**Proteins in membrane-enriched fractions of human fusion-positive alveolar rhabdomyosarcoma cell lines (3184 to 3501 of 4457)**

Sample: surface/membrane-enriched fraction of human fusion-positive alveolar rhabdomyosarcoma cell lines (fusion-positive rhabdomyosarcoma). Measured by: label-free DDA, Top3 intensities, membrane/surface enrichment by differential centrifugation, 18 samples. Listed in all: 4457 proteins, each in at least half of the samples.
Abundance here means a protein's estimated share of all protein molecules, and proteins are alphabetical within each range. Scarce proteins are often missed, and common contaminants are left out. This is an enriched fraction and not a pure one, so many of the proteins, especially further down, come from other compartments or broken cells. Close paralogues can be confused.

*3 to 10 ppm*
Symbol	Known location
ACAT1	mitochondrion
ACAT2	cytoplasm and cytosol
ACOT8	peroxisome
ACP1	cytoplasm
AHCTF1	cytoplasm and nucleus
AKT1	cytoplasm and nucleus
ANAPC5	nucleus and cytoplasm
ANXA3	
APOBEC3B	nucleus
AQP1	cell membrane
ARF5	Golgi and cytoplasm
ARFIP1	Golgi
ARHGEF40	cytoplasm
ARIH1	cytoplasm and nucleus
ARL6IP6	nucleus
ARLN	endoplasmic reticulum
ARPC1B	cytoplasm and cytoskeleton
ASCC2	nucleus
ASS1	cytoplasm and cytosol
ATL1	endoplasmic reticulum and Golgi
ATP1A3	cell membrane
ATP6V1F	cytoplasmic vesicle and secretory vesicle
B3GALNT2	Golgi and endoplasmic reticulum
B4GALNT3	Golgi
BACC1	nucleus
BCAR1	cell junction and focal adhesion
BCKDK	mitochondrion
BCR	postsynaptic density and cell projection
BMP2K	nucleus
BRD3	nucleus and chromosome
BRD4	nucleus and chromosome
BRK1	cytoplasm and cytoskeleton
C12orf57	cytoplasm
C2CD2L	endoplasmic reticulum and cell membrane
CCNK	nucleus
CCNL1	nucleus and nucleoplasm
CCNT1	nucleus
CCNYL1	cell membrane
CDC20	cytoplasm and cytoskeleton
CDC27	nucleus and cytoplasm
CDK17	
CDK5RAP2	cytoplasm and cytoskeleton
CDKN2A	cytoplasm and nucleus
CHID1	secreted and lysosome
CIAO2A	cytoplasm
CLDND1	cell junction and tight junction
CLMN	membrane
CLN3	lysosome and late endosome
CLPP	mitochondrion
CMTM4	membrane
CNEP1R1	nucleus and cytoplasm
CNOT8	cytoplasm and nucleus
CNPY3	endoplasmic reticulum
COBL	cell membrane and cytoplasm
CPVL	
CREBBP	cytoplasm and nucleus
CRKL	
CUL7	cytoplasm and cytoskeleton
DAPK1	cytoplasm and cytoskeleton
DCP1B	cytoplasm and nucleus
DDHD1	cytoplasm
DDX31	nucleus and nucleolus
DECR1	mitochondrion
DENND4C	cytoplasmic vesicle membrane and cell membrane
DGAT1	endoplasmic reticulum
DHRS1	endoplasmic reticulum
DHX32	nucleus and mitochondrion
DIAPH2	cytoplasm and cytosol
DNA2	nucleus and mitochondrion
DNAJC16	endoplasmic reticulum
DNAJC25	membrane
DNTTIP1	nucleus
DRAP1	nucleus
DSTN	
DTD1	nucleus and cytoplasm
DVL2	cell membrane and cytoplasm
ECD	cytoplasm and nucleus
EFCAB14	
EFHD2	membrane raft
EGFR	cell membrane and endoplasmic reticulum
EHMT2	nucleus and chromosome
ELAPOR2	cell membrane
ELMO1	cytoplasm and cell membrane
EPS8	cytoplasm and cell cortex
ESF1	nucleus and nucleolus
EVA1B	membrane
EXT2	Golgi and endoplasmic reticulum
FAM168B	cytoplasm and perinuclear region
FAM171A1	cell membrane
FAM174A	membrane
FAM177A1	
FAM3A	secreted
FAT1	cell membrane and nucleus
FITM1	endoplasmic reticulum
FKBP2	endoplasmic reticulum
FKBP7	endoplasmic reticulum
FNBP1L	cytoplasm and cytoskeleton
FOXRED1	mitochondrion
FRRS1	membrane
FUNDC2	mitochondrion and nucleus
FUT3/FUT5/FUT6	Golgi
GINS1	nucleus and chromosome
GINS4	nucleus and chromosome
GOLGA4	cytoplasm and Golgi
GOLPH3L	Golgi
GPATCH8	
GPS2	nucleus and mitochondrion
GPSM1	cytoplasm and cytosol
GPX7	secreted
GSN	cytoplasm and cytoskeleton
GYG1	cytoplasm and nucleus
H3C1/H3-4/H3-5	nucleus and chromosome
HDAC7	nucleus and cytoplasm
HEATR5B	cytoplasm and perinuclear region
HJURP	nucleus and nucleolus
HMMR	cell surface and cytoplasm
IFNGR1	cell membrane
IFT80/TRIM59	cytoplasm and cytoskeleton
IGFBP2	secreted
INTS14	nucleus
INTS3	nucleus and cytoplasm
INTS5	nucleus and cytoplasm
INTS6	nucleus and chromosome
IQGAP2	
KNSTRN	nucleus and chromosome
LEMD3	nucleus
LENG8	
LONP1	mitochondrion
LOXL1	secreted and extracellular space
LPCAT3	endoplasmic reticulum
LPIN1	cytoplasm and cytosol
LRRC8C	cell membrane and endoplasmic reticulum
LYPLA1	cytoplasm and cell membrane
MACO1	nucleus and cell projection
MAD2L1	nucleus and chromosome
MAN2B1	lysosome
MANF	secreted and endoplasmic reticulum
MAP1LC3B/MAP1LC3B2	cytoplasmic vesicle and autophagosome membrane
MAT2A	
MED1	nucleus
MED12	nucleus
METTL16	nucleus and cytoplasm
MFSD10	nucleus and cell membrane
MFSD14B	membrane
MFSD8	endosome membrane and lysosome
MGST2	endoplasmic reticulum and microsome membrane
MIB1	cytoplasm and cytoskeleton
MIOS	lysosome
MOB4	cytoplasm and perinuclear region
MORC2	nucleus and cytoplasm
MOSPD2	endoplasmic reticulum
MPHOSPH6	nucleus and nucleolus
MPP2	cytoplasm and cytoskeleton
MRC2	membrane
MRPL14	mitochondrion
MRPL19	mitochondrion
MRPL3	mitochondrion
MRPL50	mitochondrion
MRPL57	mitochondrion
MRPS21	mitochondrion
MRPS33	mitochondrion
MT-CO1	mitochondrion
MTARC1	mitochondrion and membrane
MTARC2	mitochondrion and peroxisome
MTFR1L	mitochondrion
MYCBP2	nucleus and cell projection
MYD88	cytoplasm and nucleus
MYL6B	
NAA30	cytoplasm and nucleus
NARS1	cytoplasm
NAV1	cytoplasm and cytoskeleton
NCBP3	nucleus and cytoplasm
NDUFA11	mitochondrion
NEDD4	cytoplasm and nucleus
NEDD8	nucleus
NFASC	cell membrane and cell junction
NFKB1	cytoplasm and nucleus
NOP10	nucleus and nucleolus
NOSIP	cytoplasm and nucleus
NOTCH1	cell membrane and late endosome membrane
NPEPPS	cytoplasm and cytosol
NR3C1	cytoplasm and nucleus
NT5C3A	cytoplasm and endoplasmic reticulum
NUCKS1	nucleus and chromosome
OCIAD2	endosome and mitochondrion
OGFOD3	membrane
OS9	endoplasmic reticulum
OSBPL1A	late endosome
P3H4	endoplasmic reticulum
P4HA2	endoplasmic reticulum
PAG1	cell membrane
PARL	mitochondrion and nucleus
PARN	nucleus and cytoplasm
PDF	mitochondrion
PEDS1	endoplasmic reticulum
PGAM1	
PHKB	cell membrane
PI4K2B	cytoplasm and cytosol
PIGO	endoplasmic reticulum
PIN1	nucleus and cytoplasm
PIP4K2A	cell membrane and nucleus
PIP4K2C	endoplasmic reticulum and cytoplasm
PLXND1	cell membrane and cell projection
PNKD	cell membrane and mitochondrion
PNPT1	cytoplasm and mitochondrion
POLDIP2	mitochondrion and nucleus
POLR1E	nucleus and nucleolus
POLR2D	nucleus
POM121C	nucleus and nuclear pore complex
POP4	nucleus and nucleolus
PPDPF	
PPP5C	nucleus and cytoplasm
PRCP	lysosome
PRKAR2B	cytoplasm and cell membrane
PRKCD	cytoplasm and perinuclear region
PSMB7	cytoplasm and nucleus
PSMG1	cytoplasm and endoplasmic reticulum
PTOV1	cytoplasm and nucleus
PTP4A2	cell membrane and early endosome
PTPN12	cytoplasm and cell junction
PTPN2	endoplasmic reticulum and nucleus
PTPN9	cytoplasm
PXMP2	peroxisome
PYGM	
RAB27A	membrane and melanosome
RAB3A	cytoplasm and cytosol
RAB4B	cell membrane and early endosome membrane
RAD23B	nucleus and cytoplasm
RAP2A	midbody and cell projection
RAPSN	cell membrane and postsynaptic cell membrane
RBM12B	
RFX1	nucleus
RHOT1	mitochondrion
RIF1	nucleus and chromosome
RING1	nucleus
RIOK2	cytoplasm
RNF126	cytoplasm and nucleus
RNF149	membrane
ROMO1	mitochondrion
RPA3	nucleus
RPL26L1	
RPP30	nucleus and nucleolus
RSU1	
SCD5	endoplasmic reticulum
SCPEP1	secreted
SDE2	nucleus and cytoplasm
SFT2D2	membrane
SFXN2	mitochondrion
SGCE	cell membrane and sarcolemma
SIK3	cytoplasm
SIRPA	membrane
SLC12A6	cell membrane and basolateral cell membrane
SLC19A2	cell membrane
SLC2A8	cell membrane and cytoplasmic vesicle membrane
SLC30A9	mitochondrion and nucleus
SLC35E2B/SLC35E2A	membrane
SLC49A4	lysosome
SLFN5	
SNRNP27	nucleus
SNX11	cell membrane and endosome
SPATS2	cytoplasm
SPC25	nucleus and chromosome
SPRY2	cytoplasm and cytoskeleton
SRR	
ST7	membrane
STAM	cytoplasm and early endosome membrane
STRA6	cell membrane
SUGP1	nucleus
SUMF2	endoplasmic reticulum
SYVN1	endoplasmic reticulum
TAF6L	nucleus
TARS1	cytoplasm
TARS2	mitochondrion
TBC1D23	Golgi and cytoplasmic vesicle
TBC1D7	lysosome and cytoplasmic vesicle
TBPL1	cytoplasm and nucleus
TCAF1	cell membrane
TCEA1	nucleus
TCF12	nucleus
TFPI	secreted and microsome membrane
THUMPD3	cytoplasm
TIMM17A	mitochondrion
TIPRL	cytoplasm
TLN2	cytoplasm and cell junction
TMEM126B	mitochondrion
TMEM127	cell membrane and cytoplasm
TMEM181	membrane
TMEM201	nucleus and cytoplasm
TMEM243	membrane
TMEM41A	membrane
TOP2B	nucleus and nucleolus
TPPP3	cytoplasm and cytoskeleton
TRIO	cytoplasm and cell projection
TRMT2A	cytoplasm and cytosol
TSPAN15	cell membrane and late endosome membrane
TXNDC12	endoplasmic reticulum
UBE2D3/UBE2D2	cell membrane and endosome membrane
UBE2E3	nucleus and cytoplasm
UBE2R2	
UBL7	
UBTD2	cytoplasm
UNC119	cytoplasm and cytoskeleton
USP28	nucleus and nucleoplasm
USP30	mitochondrion
USP8	cytoplasm and nucleus
UTP4	nucleus and nucleolus
VASP	cytoplasm and cytoskeleton
VPS25	cytoplasm and endosome membrane
VPS33B	late endosome membrane and lysosome
VPS35L	membrane and endosome
VPS39	cytoplasm and lysosome
WDR75	nucleus and nucleolus
YRDC	cytoplasm and mitochondrion
ZC3H13	nucleus and nucleoplasm
ZC3H7A	nucleus
ZDHHC7	Golgi
ZMYM3	nucleus
ZZEF1	